== Rattus norvegicus Sp4, Sp4 transcription factor [A0ABK0LYA9] ==

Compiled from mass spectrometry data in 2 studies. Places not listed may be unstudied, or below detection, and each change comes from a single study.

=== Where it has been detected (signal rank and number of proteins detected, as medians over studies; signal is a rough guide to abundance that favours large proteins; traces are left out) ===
* INS-1E cells: rank 7000 of 10000 (1 study)

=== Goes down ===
* neonatal rat ventricular myocytes in culture; Tbx18 transduction vs GFP transduction: 1.8-fold (n=5)

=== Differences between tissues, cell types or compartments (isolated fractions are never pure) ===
* Rattus norvegicus INS-1E cells; membrane fraction vs total lysate: 2.8-fold higher (n=3)